# Hspb8 (Heat shock protein beta-8), Mus musculus

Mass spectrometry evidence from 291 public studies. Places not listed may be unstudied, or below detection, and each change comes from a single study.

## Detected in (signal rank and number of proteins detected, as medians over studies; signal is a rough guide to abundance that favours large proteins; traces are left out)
  muscle-tendon junction | #400 of 3400 (1 study)
  flexor digitorum brevis muscle | #290 of 1700 (1 study)
  soleus muscle | #490 of 3500 (8 studies, middle half 410 to 840)
  right ventricle | #600 of 4800 (4 studies, 360 to 1300)
  left ventricle | #600 of 4700 (6 studies, 340 to 1100)
  Renca cells | #270 of 920 (1 study)
  heart | #560 of 3600 (33 studies, middle half 410 to 750)
  extensor digitorum longus muscle | #560 of 3400 (2 studies, 470 to 640)
  quadriceps muscle | #530 of 3100 (3 studies, 510 to 590)
  gastrocnemius muscle | #550 of 3100 (6 studies, 380 to 1200)
  Neuro-2a cells | #900 of 6900 (3 studies, 680 to 910)
  skeletal muscle | #670 of 3300 (15 studies, middle half 540 to 1000)
  muscle stem cells | #1000 of 6900 (1 study)
  large intestine | #1100 of 7300 (1 study)
  subcutaneous white adipose tissue | #990 of 6100 (3 studies, 980 to 1800)
  orthotopic ovarian tumor | #400 of 930 (1 study)
  gonadal adipose tissue | #1100 of 6400 (1 study)
  stomach | #1300 of 7700 (3 studies, 1100 to 1700)
  tibialis anterior muscle | #730 of 2000 (3 studies, 730 to 800)
  sciatic nerve | #1300 of 6400 (5 studies, 320 to 1900)
  cecal submucosal edema | #770 of 2100 (1 study)
  C2C12 myotubes | #1100 of 3700 (4 studies, 1000 to 1300)
  granulosa cells | #980 of 3200 (1 study)
  diaphragm | #1400 of 6100 (1 study)
  NIH-3T3 cells | #1200 of 4600 (8 studies, middle half 750 to 1600)
  NCU10K cells | #1100 of 3600 (1 study)
  thoracic aorta | #1600 of 7900 (1 study)
  triceps brachii muscle | #800 of 2000 (1 study)
  tendon | #1100 of 3600 (1 study)
  epididymal white adipose tissue | #1400 of 6200 (3 studies, 1400 to 2400)
  spinal cord | #1400 of 5400 (2 studies, 1000 to 1700)
  muscle | #1100 of 3500 (2 studies, 950 to 1300)
  heart left ventricle | #1100 of 3500 (6 studies, 610 to 3200)
  MEF cells | #1500 of 5100 (1 study)
  kidney glomerulus | #2000 of 8800 (1 study)
  dorsal root ganglion | #1900 of 7900 (3 studies, 1500 to 2200)
  calvarial osteoblasts | #1500 of 4800 (1 study)
  Hepa 1-6 cells | #1700 of 6100 (2 studies, 1400 to 2000)
  C2C12 myoblasts | #930 of 1700 (1 study)
  liver | #1600 of 5300 (62 studies, middle half 1300 to 2200)
  primary hepatocytes | #1600 of 4900 (2 studies, 870 to 2400)
  rectus femoris muscle | #1200 of 2700 (1 study)
  skeletal muscle fibers | #810 of 1200 (2 studies, 350 to 1300)
  aorta | #1500 of 4000 (4 studies, 930 to 2800)
  pluripotent stem cells | #2000 of 7000 (1 study)
  skin fibroblasts | #1800 of 5400 (1 study)
  cortical astrocytes | #2000 of 6500 (1 study)
  glomerulus | #2200 of 7400 (2 studies, 1500 to 2900)
  embryonic fibroblasts | #2000 of 6400 (16 studies, middle half 1700 to 2500)
  lung fibroblasts | #2200 of 7100 (1 study)
  colon | #2300 of 7500 (5 studies, 1100 to 3900)
  heart infarct border zone | #1500 of 2900 (1 study)
  sublingual gland | #1700 of 3900 (1 study)
  cardiomyocytes | #1200 of 1800 (3 studies, 810 to 1400)
  cardiac outflow tract | #2200 of 6200 (1 study)
  hepatocytes | #2200 of 6600 (3 studies, 1000 to 2600)
  prostate | #1600 of 3100 (2 studies, 1200 to 1900)
  paw skin | #2400 of 6900 (2 studies, 1700 to 3000)
  right atrium | #2100 of 5500 (2 studies, 1400 to 2800)
  reprogrammed hepatocytes | #1800 of 3800 (1 study)
  fibroblasts | #2400 of 6400 (2 studies, 2000 to 2700)
  adipose tissue | #2400 of 6500 (1 study)
  peripheral nerve | #1600 of 2900 (1 study)
  left atrium | #2200 of 5300 (2 studies, 1500 to 2900)
  NSC-34 cells | #2400 of 6300 (1 study)
  astrocytes | #2500 of 6800 (2 studies, 2400 to 2600)
  pulmonary artery smooth muscle cells | #1400 of 2200 (1 study)
  visceral adipose tissue | #2400 of 6300 (2 studies, 1400 to 3400)
  lung | #2500 of 6800 (10 studies, middle half 2100 to 3100)
  CGR8 cells | #2400 of 6000 (1 study)
  embryonic stem cells | #2300 of 5500 (8 studies, middle half 1300 to 2700)
  intestine | #2800 of 7800 (2 studies, 2000 to 3600)
  LLC cells | #2300 of 5500 (1 study)
  pericytes | #2300 of 5000 (1 study)
  E0771 cells | #2500 of 6000 (1 study)
  brown adipose tissue | #2400 of 5300 (6 studies, 1600 to 3300)
  C2C12 cells | #2600 of 6100 (2 studies, 1100 to 4200)
  cortico-hippocampal neurons | #2100 of 3800 (1 study)
  primary myoblasts | #2400 of 5000 (2 studies, 2200 to 2700)
  submandibular gland | #2100 of 3900 (1 study)
  gonadal white adipocytes | #3100 of 7600 (1 study)
  pancreas | #3200 of 7400 (2 studies, 2700 to 3600)
  B16 cells | #2800 of 5600 (1 study)
  colon (Mus musculus with Citrobacter rodentium) | #2600 of 4700 (1 study)
  glomeruli | #3700 of 9700 (1 study)
  cerebellum | #3200 of 6600 (3 studies, 2400 to 3500)
  forepaw | #2400 of 3500 (1 study)
  colon epithelial cells | #2900 of 4700 (1 study)
  spinal cord stem cell cultures | #3700 of 7700 (1 study)
  LM3 cells | #3300 of 5800 (1 study)
  hepatoma cells | #4000 of 8600 (1 study)
  ovary | #3600 of 6900 (2 studies, 3400 to 3900)
  subcutaneous adipose tissue | #4200 of 8700 (1 study)
  small intestine | #3600 of 6000 (2 studies, 3500 to 3600)
  midbrain | #3300 of 5100 (1 study)
  pancreatic islets | #3600 of 5900 (3 studies, 2600 to 4500)
  forebrain | #4100 of 7600 (1 study)
  ML-1 cells | #3900 of 7000 (1 study)
  MH22a cells | #3800 of 6300 (1 study)
  brain endothelial cells | #4200 of 7200 (1 study)
  thymus | #4300 of 7900 (2 studies, 3400 to 5200)
  kidney | #3600 of 5400 (2 studies, 2700 to 4500)
  brain | #4600 of 8300 (5 studies, 1600 to 6100)
  N9 microglia | #4200 of 6300 (1 study)
  B16-F10 cells | #4600 of 7400 (1 study)
  posterior presomitic mesoderm | #4700 of 7800 (1 study)
  spleen | #4900 of 7600 (2 studies, 4400 to 5400)
  hippocampus | #5000 of 7500 (2 studies, 4100 to 5800)
  anterior presomitic mesoderm | #5400 of 7800 (1 study)
  somites | #5500 of 7800 (1 study)
  cerebral cortex | #5800 of 8600 (1 study)
  MIN6 cells | #5800 of 8300 (1 study)

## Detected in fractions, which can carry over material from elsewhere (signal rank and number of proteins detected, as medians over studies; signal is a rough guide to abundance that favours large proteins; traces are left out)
  skeletal muscle, insoluble fraction | #150 of 1800 (1 study)
  brain microvessels, microvascular fragments | #410 of 9100 (1 study)
  prostate dorsolateral lobe, extracellular matrix | #220 of 1200 (1 study)
  heart, decellularized extracellular matrix | #460 of 2600 (1 study)
  liver, extracellular matrix | #500 of 2800 (1 study)
  liver, nuclear extract | #990 of 6500 (1 study)
  skeletal muscle, soluble fraction | #700 of 3100 (1 study)
  lung, nuclear extract | #1500 of 7400 (1 study)

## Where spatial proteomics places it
  cytoplasm | liver

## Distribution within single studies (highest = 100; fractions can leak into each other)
  skeletal muscle 100, muscle-tendon junction 90, tendon 19
  liver 100, brain 25, kidney 17
  heart 100, skeletal muscle 57, subcutaneous white adipose tissue 14, gonadal adipose tissue 13, down to spleen 2
  sciatic nerve 100, dorsal root ganglion 62, dorsal spinal cord 23, paw skin 21

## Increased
  high-fat diet vs normal chow diet [interscapular brown adipose tissue of mice]: 1.5× (n=4)
  Emc3 knockout vs floxed control [brown adipose tissue of mice]: 3.4× (n=3)
  DSS colitis day 80 vs healthy [decellularized extracellular matrix of colon from mice]: 1.8× (n=5)
  treated vs untreated [distal colon of mice]: 2× (n=8)
  Clpp knockout vs control, both with non-targeting siRNA [immortalized mouse embryonic fibroblasts]: quantified only in CLPP KO (n=3)
  Clpp knockout plus Lonp1 knockdown vs control [immortalized mouse embryonic fibroblasts]: quantified only in CLPP KO + LONP1 KD (n=3)
  NOD vs B6 strain background [mouse embryonic stem cell lines cultured in 2i medium without feeders]: 1.5× (n=9)
  2i + LIF medium vs serum + LIF medium [46C mouse embryonic stem cells]: 2.8× (n=2)
  pilocarpine-induced status epilepticus vs mock treatment, both 24 h after, diazepam given to both [hippocampus of adult male C57BL/6N mice]: 1.4× (n=4)
  high-fat diet-induced obesity vs chow-fed control [inguinal white adipose tissue of adult male C57BL/6J mice]: 2.4× (n=5)
  Foxn1 overexpression vs GFP control, both in normoxia [cultured mouse keratinocytes co-cultured with dermal fibroblasts]: 1.9×
  Foxn1 overexpression vs GFP control, both in hypoxia [cultured mouse keratinocytes co-cultured with dermal fibroblasts]: 1.7×
  liver-specific Uox knockout vs control [kidney of mice with hepatocyte-specific Uox deletion and control mice]: 2× (n=6)
  4 weeks vs 1 week of age [liver of C57BL/6J mice]: 2.7× (n=10)
  hepatocyte Tsc1 knockout with RagA GTP vs wild type [livers of adult female mice after 24 h fasting]: 1.4× (n=4)
  beta-cell Vps41 knockout vs floxed control [pancreatic islets of female mice]: 4.2× (n=3)
  ERK inhibitor (24 h) vs DMSO [primary myoblasts isolated from mouse gastrocnemius muscle and expanded in culture]: 9× (n=3)
  smooth muscle-specific LRP1 knockout vs wild type [superior mesenteric artery of 14-week-old mice]: quantified only in LRP1 knockout (n=4)

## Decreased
  adenine-induced chronic kidney disease vs control diet, both vehicle-treated [tibial bone marrow of adult male C57BL/6JCrl mice]: quantified only in control vehicle (n=5)
  Zbed6 knockout vs wild type [C2C12 mouse myoblast cells]: 2×
  24 h of epiblast-like cell induction vs untreated [mouse embryonic stem cells (E14TG2a) differentiated towards epiblast-like cells]: 4.7× (n=4)
  epiblast-like stem cells (72 h) vs 2iL ground state [mouse E14Tg2a embryonic stem cells]: 3.6× (n=3)
  2iL to serum/LIF for 3 days vs 2iL [mouse E14Tg2a embryonic stem cells]: quantified only in 2iL ground state (n=3)
  2iL to serum/LIF for 7 days vs 2iL [mouse E14Tg2a embryonic stem cells]: 3.2× (n=3)
  epiblast-like cells (48 h differentiation) vs naive embryonic stem cells, both wild type [epiblast-like cells differentiated for 48 h from mouse J1 embryonic stem cells vs naive mouse J1 embryonic stem cells cultured in 2i/LIF]: 5.2× (n=3)
  medium from Atg7 knockout adipocytes vs medium from wild type adipocytes, both on high-fat diet [medium conditioned for 24 h by gonadal white adipose tissue adipocytes from high-fat-diet-fed mice]: 1.9× (n=4)
  Apc/Smad4 intestinal cancer cachexia vs wild-type littermates, females [liver of C57BL/6N-background mice]: 1.7× (n=2)
  Apc/Smad4 intestinal cancer cachexia vs wild-type littermates, males [liver of C57BL/6N-background mice]: 1.4× (n=2)
  Ndufs4 knockout vs non-targeting control [allograft tumors of mouse melanoma cells grown in C57BL/6 mice]: 1.4× (n=4)
  cycloheximide vs control [mouse NIH/3T3 fibroblasts]: 1.7× (n=4)
  spared nerve injury vs sham surgery, 14 days after [sciatic nerve of 4-week-old male mice]: 1.6× (n=6)
  p300/CBP double knockout (day 5) vs wild type [tibialis anterior skeletal muscle of adult mice]: 1.4× (n=3)
  imiquimod with vehicle gel vs vehicle gel only [back skin of adult mice]: 1.6× (n=6)

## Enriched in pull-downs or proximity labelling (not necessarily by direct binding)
  Twinkle-K320E-APEX2 vs empty vector [APEX2 proximity-labelling streptavidin pull-downs from mouse C2C12 myoblasts]: quantified only in K320E-APEX2 (n=3)
  FAM134B1/FAM134B2 complex pull-down vs uninduced control [BiCAP GFP-trap pull-downs of FAM134B1-Venus fragment complexes from C2C12 myotubes]: 2.3× (n=4)
  FLNc d18-21 pull-down vs FLNc d1-3 pull-down [pull-downs with recombinant human FLNc domains from lysates of differentiated mouse C2 myotubes]: quantified only in FLNc d18-21 bait (n=5)
  wild-type bait pull-down vs control pull-down [affinity pull-downs from cultured mouse cells]: 5.3× (n=3)
  TUBA4A pull-down vs GFP alone [affinity pull-downs from cultured mouse cells]: 3.1× (n=8)
  HDAC1-FLAG pull-down vs control pull-down [anti-FLAG pull-downs from mouse embryonic fibroblasts]: 2.4× (n=4)

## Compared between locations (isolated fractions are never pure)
  cerebellum vs frontal cortex [Mus musculus]: 1.8× higher (n=8)
  distal vs proximal colon epithelium [Mus musculus]: 1.6× higher (n=4)
  dorsal spinal cord vs dorsal root ganglia [Mus musculus]: 2.6× lower (n=6)
  cranial vs spinal motor neurons, both untreated at 0 h [Mus musculus]: 6.1× higher (n=2)
  kidney vs liver, ZT4 [Mus musculus nuclear extract]: 9.4× lower (n=3)
  kidney vs liver, ZT7 [Mus musculus nuclear extract]: 13× lower (n=3)
  left atrium vs left ventricle [heart tissue of mice]: 1.8× lower (n=3)
  liver vs brain [Mus musculus]: 4× higher (n=2)
  lung vs liver, ZT7 [Mus musculus nuclear extract]: 2.4× lower (n=3)
  tendon vs central muscle [soleus muscle of mice, dissected into parts]: 4.6× lower (n=4)
  tendon vs muscle-tendon junction [soleus muscle of mice, dissected into parts]: 4.4× lower (n=4)

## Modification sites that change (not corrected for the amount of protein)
  S87 phosphorylation (Q9JK92): 4OHT induction of cRAF-ErT2 (2 h) vs non-induced, both with DMSO [Erk1-knockout, Erk2-null mouse embryonic stem cells expressing analogue-sensitive Erk2 Q103A and inducible cRAF-ErT2]: 3.5× higher (n=3)
  S87 phosphorylation (Q9JK92): 1-NM-PP1 vs DMSO pretreatment, both with 4OHT induction [Erk1-knockout, Erk2-null mouse embryonic stem cells expressing analogue-sensitive Erk2 Q103A and inducible cRAF-ErT2]: 2.2× lower (n=3)
  S87 phosphorylation (Q9JK92): pilocarpine-induced status epilepticus vs mock treatment, both 4 h after, diazepam given to both [hippocampus of adult male C57BL/6N mice]: 1.5× higher (n=4)
  S87 phosphorylation (Q9JK92): 450 mOsm/l medium vs 350 mOsm/l control, both at 37 °C [quiescent primary lung fibroblasts from mice, grown to confluence in culture]: 1.3× lower (n=2)
  S87 phosphorylation (Q9JK92): Fgfr2 lacking exon 18 overexpression vs GFP [mouse NMuMG mammary epithelial cells stably expressing the indicated construct]: 1.5× higher (n=4)